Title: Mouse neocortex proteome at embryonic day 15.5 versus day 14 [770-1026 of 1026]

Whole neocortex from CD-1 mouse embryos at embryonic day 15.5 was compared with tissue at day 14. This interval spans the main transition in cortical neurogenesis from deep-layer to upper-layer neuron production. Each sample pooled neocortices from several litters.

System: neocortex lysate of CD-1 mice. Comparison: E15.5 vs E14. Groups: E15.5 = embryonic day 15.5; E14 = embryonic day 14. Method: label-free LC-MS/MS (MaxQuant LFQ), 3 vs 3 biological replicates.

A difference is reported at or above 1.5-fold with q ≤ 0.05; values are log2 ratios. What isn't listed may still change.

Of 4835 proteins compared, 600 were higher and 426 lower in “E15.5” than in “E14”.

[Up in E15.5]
- Mtco2, Cytochrome c oxidase subunit 2: +0.9, 3/3 agree
- Camk2g, Calcium/calmodulin-dependent protein kinase type II subunit gamma: +0.9, 3/3 agree
- Celf2, CUGBP Elav-like family member 2: +0.9, 3/3 agree
- Prxl2a, Peroxiredoxin-like 2A: +0.9, 3/3 agree
- Mark1, Serine/threonine-protein kinase MARK1: +0.9, 3/3 agree
- Cxadr, Coxsackievirus and adenovirus receptor homolog: +0.9, 3/3 agree
- Tdrkh, Tudor and KH domain-containing protein: +0.9, 3/3 agree
- Stt3b, Dolichyl-diphosphooligosaccharide--protein glycosyltransferase subunit STT3B: +0.9, 3/3 agree
- Cpe, Carboxypeptidase E: +0.9, 3/3 agree
- Spock2, Testican-2: +0.9, 3/3 agree
- Dcxr, L-xylulose reductase: +0.9, 2/2 agree
- Mn1, Transcriptional activator MN1: +0.9, 3/3 agree
- Tsc2, Tuberin: +0.9, 3/3 agree
- Nf1, Neurofibromin: +0.8, 3/3 agree
- Septin6, Septin-6: +0.8, 3/3 agree
- Atcay, Caytaxin: +0.8, 3/3 agree
- Uqcrb, Cytochrome b-c1 complex subunit 7: +0.8, 3/3 agree
- Ppp2r5b, Serine/threonine-protein phosphatase 2A 56 kDa regulatory subunit beta isoform: +0.8, 3/3 agree
- Palmd, Palmdelphin: +0.8, 3/3 agree
- Bcat1, Branched-chain-amino-acid aminotransferase, cytosolic: +0.8, 3/3 agree
- Rab10, Ras-related protein Rab-10: +0.8, 3/3 agree
- Cdk5, Cyclin-dependent kinase 5: +0.8, 3/3 agree
- Atp5me, ATP synthase F(0) complex subunit e, mitochondrial: +0.8, 3/3 agree
- Kif3b, Kinesin-like protein KIF3B: +0.8, 3/3 agree
- Arhgap32, Rho GTPase-activating protein 32: +0.8, 3/3 agree
- Camsap2, Calmodulin-regulated spectrin-associated protein 2: +0.8, 3/3 agree
- Dclk2, Serine/threonine-protein kinase DCLK2: +0.8, 3/3 agree
- Celf4, CUGBP Elav-like family member 4: +0.8, 3/3 agree
- Pcyox1, Prenylcysteine oxidase 1: +0.8, 3/3 agree
- Tspyl4, Testis-specific Y-encoded-like protein 4: +0.8, 3/3 agree
- Cask, Peripheral plasma membrane protein CASK: +0.8, 3/3 agree
- Tubb4b, Tubulin beta-4B chain: +0.8, 3/3 agree
- Rmdn3, Regulator of microtubule dynamics protein 3: +0.8, 3/3 agree
- Trim2, Tripartite motif-containing protein 2: +0.8, 3/3 agree
- Exoc8, Exocyst complex component 8: +0.8, 3/3 agree
- Ptprd, Receptor-type tyrosine-protein phosphatase delta: +0.8, 3/3 agree
- Islr2, Immunoglobulin superfamily containing leucine-rich repeat protein 2: +0.8, 3/3 agree
- Gpc2, Glypican-2: +0.8, 3/3 agree
- Neo1, Neogenin: +0.8, 3/3 agree
- Ctnna2, Catenin alpha-2: +0.8, 3/3 agree
- Atp6v1h, V-type proton ATPase subunit H: +0.8, 3/3 agree
- Tmx2, Thioredoxin-related transmembrane protein 2: +0.8, 3/3 agree
- Mtss1, Protein MTSS 1: +0.8, 3/3 agree
- Hspa13, Heat shock 70 kDa protein 13: +0.8, 3/3 agree
- Ckap4, Cytoskeleton-associated protein 4: +0.8, 3/3 agree
- Ppp1r9a, Neurabin-1: +0.8, 3/3 agree
- Rbm4, RNA-binding protein 4: +0.8, 3/3 agree
- Prdm8, PR domain zinc finger protein 8: +0.8, 3/3 agree
- Wdr44, WD repeat-containing protein 44: +0.8, 3/3 agree
- Mospd2, Motile sperm domain-containing protein 2: +0.8, 2/2 agree
- Lrrc59, Leucine-rich repeat-containing protein 59: +0.8, 3/3 agree
- Rnf123, E3 ubiquitin-protein ligase RNF123: +0.8, 3/3 agree
- Rab9a, Ras-related protein Rab-9A: +0.8, 3/3 agree
- Fbxl18, F-box and leucine-rich repeat protein 18: +0.8, 3/3 agree
- Dlg4, Disks large homolog 4: +0.8, 3/3 agree
- Dbt, Lipoamide acyltransferase component of branched-chain alpha-keto acid dehydrogenase complex, mitochondrial: +0.8, 3/3 agree
- Sptbn2, Spectrin beta chain: +0.8, 3/3 agree
- Lgalsl, Galectin-related protein: +0.8, 3/3 agree
- Atp5pb, ATP synthase peripheral stalk subunit b, mitochondrial: +0.8, 3/3 agree
- Ppig, Peptidyl-prolyl cis-trans isomerase G: +0.8, 3/3 agree
- Ppp3cb, Serine/threonine-protein phosphatase 2B catalytic subunit beta isoform: +0.8, 3/3 agree
- Ctif, CBP80/20-dependent translation initiation factor: +0.8, 3/3 agree
- Rbfox2, RNA binding protein fox-1 homolog 2: +0.8, 3/3 agree
- Letm1, Mitochondrial proton/calcium exchanger protein: +0.8, 3/3 agree
- 5031439G07Rik, Uncharacterized protein KIAA0930 homolog: +0.8, 3/3 agree
- Atad1, Outer mitochondrial transmembrane helix translocase: +0.8, 3/3 agree
- Farp1, FERM, ARHGEF and pleckstrin domain-containing protein 1: +0.8, 3/3 agree
- Map4k3, Mitogen-activated protein kinase kinase kinase kinase 3: +0.8, 3/3 agree
- Tmx1, Thioredoxin-related transmembrane protein 1: +0.8, 3/3 agree
- Brd9, Bromodomain-containing protein 9: +0.8, 3/3 agree
- Cdh2, Cadherin-2: +0.8, 3/3 agree
- Ankib1, Ankyrin repeat and IBR domain-containing protein 1: +0.8, 3/3 agree
- Wdr37, WD repeat-containing protein 37: +0.8, 3/3 agree
- Pafah1b3, Platelet-activating factor acetylhydrolase IB subunit alpha1: +0.8, 3/3 agree
- Sltm, SAFB-like transcription modulator: +0.8, 3/3 agree
- Rabif, Guanine nucleotide exchange factor MSS4: +0.8, 3/3 agree
- Hagh, Hydroxyacylglutathione hydrolase, mitochondrial: +0.8, 2/2 agree
- Pnma8b, PNMA family member 8B: +0.8, 3/3 agree
- Ric8a, Chaperone Ric-8A: +0.8, 3/3 agree
- Nif3l1, NIF3-like protein 1: +0.8, 3/3 agree
- Tubb2b, Tubulin beta-2B chain: +0.8, 3/3 agree
- Exoc1, Exocyst complex component 1: +0.8, 3/3 agree
- Atp6v0d1, V-type proton ATPase subunit d 1: +0.8, 3/3 agree
- Pak3, Serine/threonine-protein kinase PAK 3: +0.8, 3/3 agree
- Scaf1, Splicing factor, arginine/serine-rich 19: +0.8, 3/3 agree
- Rab11fip5, Rab11 family-interacting protein 5: +0.7, 3/3 agree
- Exoc6b, Exocyst complex component 6B: +0.7, 3/3 agree
- Tcp11l1, T-complex protein 11-like protein 1: +0.7, 3/3 agree
- Baiap2, BAR/IMD domain-containing adapter protein 2: +0.7, 3/3 agree
- Rnf14, E3 ubiquitin-protein ligase RNF14: +0.7, 3/3 agree
- Chmp7, Charged multivesicular body protein 7: +0.7, 3/3 agree
- Plcl1, Inactive phospholipase C-like protein 1: +0.7, 3/3 agree
- Acot1/Acot2, Acyl-coenzyme A thioesterase 1: +0.7, 3/3 agree
- Fhip2a, FHF complex subunit HOOK interacting protein 2A: +0.7, 3/3 agree
- Agk, Acylglycerol kinase, mitochondrial: +0.7, 3/3 agree
- Katnal1, Katanin p60 ATPase-containing subunit A-like 1: +0.7, 3/3 agree
- Crym, Ketimine reductase mu-crystallin: +0.7, 3/3 agree
- Supt20h, Transcription factor SPT20 homolog: +0.7, 2/2 agree
- Nck2, Cytoplasmic protein NCK2: +0.7, 3/3 agree
- Arhgap23, Rho GTPase-activating protein 23: +0.7, 3/3 agree
- Jpt1, Jupiter microtubule associated homolog 1: +0.7, 3/3 agree
- Nras, GTPase NRas: +0.7, 3/3 agree
- Mogs, Mannosyl-oligosaccharide glucosidase: +0.7, 3/3 agree
- Rab6a, Ras-related protein Rab-6A: +0.7, 3/3 agree
- Enc1, Ectoderm-neural cortex protein 1: +0.7, 3/3 agree
- Atp5mg, ATP synthase F(0) complex subunit g, mitochondrial: +0.7, 3/3 agree
- Brd1, Bromodomain-containing protein 1: +0.7, 3/3 agree
- Vta1, Vacuolar protein sorting-associated protein VTA1 homolog: +0.7, 3/3 agree
- Gdi1, Rab GDP dissociation inhibitor alpha: +0.7, 3/3 agree
- Atp6v1e1, V-type proton ATPase subunit E 1: +0.7, 3/3 agree
- Septin5, Septin-5: +0.7, 3/3 agree
- Ndufs8, NADH dehydrogenase [ubiquinone] iron-sulfur protein 8, mitochondrial: +0.7, 3/3 agree
- Sh3kbp1, SH3 domain-containing kinase-binding protein 1: +0.7, 3/3 agree
- Rabgap1, Rab GTPase-activating protein 1: +0.7, 3/3 agree
- Bsdc1, BSD domain-containing protein 1: +0.7, 3/3 agree
- Map4k4, non-specific serine/threonine protein kinase: +0.7, 3/3 agree
- Plcl2, Inactive phospholipase C-like protein 2: +0.7, 3/3 agree
- Acvr1, Activin receptor type-1: +0.7, 3/3 agree
- Rab7a, Ras-related protein Rab-7a: +0.7, 3/3 agree
- Raf1, RAF proto-oncogene serine/threonine-protein kinase: +0.7, 3/3 agree
- Kif5a, Kinesin heavy chain isoform 5A: +0.7, 3/3 agree
- Tagln3, Transgelin-3: +0.7, 3/3 agree
- Hras, GTPase HRas: +0.7, 3/3 agree
- Arhgap33, Rho GTPase-activating protein 33: +0.7, 3/3 agree
- Chmp3, Charged multivesicular body protein 3: +0.7, 3/3 agree
- Rapgef2, Rap guanine nucleotide exchange factor 2: +0.7, 3/3 agree
- Clvs1, Clavesin-1: +0.7, 3/3 agree
- Mpp3, MAGUK p55 subfamily member 3: +0.7, 3/3 agree
- Ppp1r21, Protein phosphatase 1 regulatory subunit 21: +0.7, 3/3 agree
- Asph, Aspartyl/asparaginyl beta-hydroxylase: +0.7, 3/3 agree
- Clptm1, Putative lipid scramblase CLPTM1: +0.7, 3/3 agree
- Stau2, Double-stranded RNA-binding protein Staufen homolog 2: +0.7, 3/3 agree
- Rab3a, Ras-related protein Rab-3A: +0.7, 3/3 agree
- Aldh6a1, Methylmalonate-semialdehyde/malonate-semialdehyde dehydrogenase [acylating], mitochondrial: +0.7, 3/3 agree
- Hdgfl3, Hepatoma-derived growth factor-related protein 3: +0.7, 3/3 agree
- Sccpdh, Saccharopine dehydrogenase-like oxidoreductase: +0.7, 3/3 agree
- Hectd4, HECT domain E3 ubiquitin protein ligase 4: +0.7, 3/3 agree
- Sestd1, SEC14 domain and spectrin repeat-containing protein 1: +0.7, 3/3 agree
- Stx7, Syntaxin-7: +0.7, 3/3 agree
- Exoc2, Exocyst complex component 2: +0.7, 3/3 agree
- Kif21b, Kinesin-like protein KIF21B: +0.7, 3/3 agree
- Rabgef1, Rab5 GDP/GTP exchange factor: +0.7, 3/3 agree
- Tom1l2, TOM1-like protein 2: +0.7, 3/3 agree
- Pten, Phosphatidylinositol 3,4,5-trisphosphate 3-phosphatase and dual-specificity protein phosphatase PTEN: +0.7, 3/3 agree
- Lss, Lanosterol synthase: +0.7, 3/3 agree
- Macf1, Microtubule-actin cross-linking factor 1, isoforms 1/2/3/4: +0.7, 3/3 agree
- Nudt11/Nudt10, Diphosphoinositol polyphosphate phosphohydrolase 3-beta: +0.7, 3/3 agree
- Dpysl4, Dihydropyrimidinase-related protein 4: +0.7, 3/3 agree
- Grk2, Beta-adrenergic receptor kinase 1: +0.7, 3/3 agree
- Niban2, Protein Niban 2: +0.7, 3/3 agree
- Ccnyl1, Cyclin-Y-like protein 1: +0.7, 3/3 agree
- Dpm1, Dolichol-phosphate mannosyltransferase subunit 1: +0.7, 3/3 agree
- Synrg, Synergin gamma: +0.7, 3/3 agree
- Ksr1, Kinase suppressor of Ras 1: +0.7, 3/3 agree
- Sbf2, Myotubularin-related protein 13: +0.7, 3/3 agree
- Tecpr2, Tectonin beta-propeller repeat containing 2: +0.7, 3/3 agree
- Arhgap35, Rho GTPase-activating protein 35: +0.7, 3/3 agree
- Ywhag, 14-3-3 protein gamma: +0.6, 3/3 agree
- Prpf40b, Pre-mRNA-processing factor 40 homolog B: +0.6, 3/3 agree
- Alb, Albumin: +0.6, 3/3 agree
- Rpn1, Dolichyl-diphosphooligosaccharide--protein glycosyltransferase subunit 1: +0.6, 3/3 agree
- Pfkm, ATP-dependent 6-phosphofructokinase, muscle type: +0.6, 3/3 agree
- Cenpv, Centromere protein V: +0.6, 3/3 agree
- Ophn1, Oligophrenin-1: +0.6, 3/3 agree
- Hm13, Signal peptide peptidase: +0.6, 3/3 agree
- Brsk2, BR serine/threonine kinase 2: +0.6, 3/3 agree
- Ssr1, Translocon-associated protein subunit alpha: +0.6, 3/3 agree
- Casp3, Caspase-3: +0.6, 3/3 agree
- Gnai3, Guanine nucleotide-binding protein G(i) subunit alpha-3: +0.6, 3/3 agree
- Amz2, Archaemetzincin-2: +0.6, 3/3 agree
- Idh1, Isocitrate dehydrogenase [NADP] cytoplasmic: +0.6, 3/3 agree
- Dlgap4, Disks large-associated protein 4: +0.6, 3/3 agree
- Tbc1d10b, TBC1 domain family member 10B: +0.6, 3/3 agree
- Ccdc177, Coiled-coil domain-containing protein 177: +0.6, 3/3 agree
- Sh2b2, SH2B adapter protein 2: +0.6, 3/3 agree
- Rab11b, Ras-related protein Rab-11B: +0.6, 3/3 agree
- Ppp1r9b, Neurabin-2: +0.6, 3/3 agree
- Mpst, 3-mercaptopyruvate sulfurtransferase: +0.6, 3/3 agree
- Trappc3, Trafficking protein particle complex subunit 3: +0.6, 3/3 agree
- Cep170, Centrosomal protein of 170 kDa: +0.6, 3/3 agree
- Ncoa1, Nuclear receptor coactivator 1: +0.6, 3/3 agree
- Dpysl2, Dihydropyrimidinase-related protein 2: +0.6, 3/3 agree
- Syngap1, Ras/Rap GTPase-activating protein SynGAP: +0.6, 3/3 agree
- Oxr1, Oxidation resistance protein 1: +0.6, 3/3 agree
- Opa1, Dynamin-like GTPase OPA1, mitochondrial: +0.6, 3/3 agree
- Rlbp1, Retinaldehyde-binding protein 1: +0.6, 3/3 agree
- Vps4a, Vacuolar protein sorting-associated protein 4A: +0.6, 3/3 agree
- Vps11, Vacuolar protein sorting-associated protein 11 homolog: +0.6, 3/3 agree
- Ppm1a, Protein phosphatase 1A: +0.6, 3/3 agree
- Atg3, Ubiquitin-like-conjugating enzyme ATG3: +0.6, 3/3 agree
- Stmn1, Stathmin: +0.6, 3/3 agree
- Gpd2, Glycerol-3-phosphate dehydrogenase, mitochondrial: +0.6, 3/3 agree
- Pfn2, Profilin-2: +0.6, 3/3 agree
- Pc, Pyruvate carboxylase, mitochondrial: +0.6, 3/3 agree
- Cc2d1a, Coiled-coil and C2 domain-containing protein 1A: +0.6, 3/3 agree
- Ndufa4, Cytochrome c oxidase subunit NDUFA4: +0.6, 3/3 agree
- Lrsam1, E3 ubiquitin-protein ligase LRSAM1: +0.6, 3/3 agree
- Rab21, Ras-related protein Rab-21: +0.6, 3/3 agree
- Magi3, Membrane-associated guanylate kinase, WW and PDZ domain-containing protein 3: +0.6, 3/3 agree
- Tbck, TBC domain-containing protein kinase-like protein: +0.6, 3/3 agree
- Vps26b, Vacuolar protein sorting-associated protein 26B: +0.6, 3/3 agree
- Mtch2, Mitochondrial carrier homolog 2: +0.6, 3/3 agree
- Cfl2, Cofilin-2: +0.6, 3/3 agree
- Armc10, Armadillo repeat-containing protein 10: +0.6, 3/3 agree
- Slc25a11, Mitochondrial 2-oxoglutarate/malate carrier protein: +0.6, 3/3 agree
- Efnb2, Ephrin-B2: +0.6, 3/3 agree
- Necap1, Adaptin ear-binding coat-associated protein 1: +0.6, 3/3 agree
- Atp6v1d, V-type proton ATPase subunit D: +0.6, 3/3 agree
- Gsk3b, Glycogen synthase kinase-3 beta: +0.6, 3/3 agree

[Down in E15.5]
- Erh, Enhancer of rudimentary homolog: -0.6, 3/3 agree
- Marcks, Myristoylated alanine-rich C-kinase substrate: -0.6, 3/3 agree
- Tsr1, Pre-rRNA-processing protein TSR1 homolog: -0.6, 3/3 agree
- Cbl, E3 ubiquitin-protein ligase CBL: -0.6, 3/3 agree
- Mapk14, Mitogen-activated protein kinase 14: -0.6, 3/3 agree
- Rpl17, Large ribosomal subunit protein uL22: -0.6, 3/3 agree
- Aatf, Protein AATF: -0.6, 3/3 agree
- Pole3, DNA polymerase epsilon subunit 3: -0.6, 3/3 agree
- Ptbp1, Polypyrimidine tract-binding protein 1: -0.6, 3/3 agree
- Nap1l1, Nucleosome assembly protein 1-like 1: -0.6, 3/3 agree
- Cdk5rap3, CDK5 regulatory subunit-associated protein 3: -0.6, 3/3 agree
- Morf4l1, Mortality factor 4-like protein 1: -0.6, 3/3 agree
- Anxa5, Annexin A5: -0.6, 3/3 agree
- Rps4x, Small ribosomal subunit protein eS4: -0.6, 3/3 agree
- Naca, Nascent polypeptide-associated complex subunit alpha: -0.6, 3/3 agree
- Shmt2, Serine hydroxymethyltransferase, mitochondrial: -0.6, 3/3 agree
- Ints3, Integrator complex subunit 3: -0.6, 3/3 agree
- Scaf11, SR-related CTD-associated factor 11: -0.6, 3/3 agree
- Alyref/Alyref2, THO complex subunit 4: -0.6, 3/3 agree
- Cat, Catalase: -0.6, 3/3 agree
- Rpl5, Large ribosomal subunit protein uL18: -0.6, 3/3 agree
- Rplp0, Large ribosomal subunit protein uL10: -0.6, 3/3 agree
- Ipo5, Importin-5: -0.6, 3/3 agree
- Pak1ip1, p21-activated protein kinase-interacting protein 1: -0.6, 3/3 agree
- Dnajc24, DnaJ homolog subfamily C member 24: -0.6, 3/3 agree
- Atad2, ATPase family AAA domain-containing protein 2: -0.6, 3/3 agree
- Rpa3, Replication protein A 14 kDa subunit: -0.6, 3/3 agree
- Rcn1, Reticulocalbin-1: -0.6, 3/3 agree
- Rps8, Small ribosomal subunit protein eS8: -0.6, 3/3 agree
- Eif3f, Eukaryotic translation initiation factor 3 subunit F: -0.6, 3/3 agree
- Srrm1, Serine/arginine repetitive matrix protein 1: -0.6, 3/3 agree
- Mcmbp, Mini-chromosome maintenance complex-binding protein: -0.6, 3/3 agree
- Gemin5, Gem-associated protein 5: -0.6, 3/3 agree
- Smc1a, Structural maintenance of chromosomes protein 1A: -0.6, 3/3 agree
- Vim, Vimentin: -0.6, 3/3 agree
- Gpc1, Glypican-1: -0.6, 3/3 agree
- Rbm42, RNA-binding protein 42: -0.6, 3/3 agree
- Arhgef40, Rho guanine nucleotide exchange factor 40: -0.6, 3/3 agree
- Snx5, Sorting nexin-5: -0.6, 3/3 agree
- Gnpat, Dihydroxyacetone phosphate acyltransferase: -0.6, 3/3 agree
- Raver1, Ribonucleoprotein PTB-binding 1: -0.6, 3/3 agree
- Nop58, Nucleolar protein 58: -0.6, 3/3 agree
- Heatr1, HEAT repeat-containing protein 1: -0.6, 3/3 agree
- Cdc123, Translation initiation factor eIF2 assembly protein: -0.6, 3/3 agree
- Ppp4r3a, Serine/threonine-protein phosphatase 4 regulatory subunit 3A: -0.6, 3/3 agree
- Rps14, Small ribosomal subunit protein uS11: -0.6, 3/3 agree
- Nsd2, Histone-lysine N-methyltransferase NSD2: -0.6, 3/3 agree
- Isca2, Iron-sulfur cluster assembly 2 homolog, mitochondrial: -0.6, 3/3 agree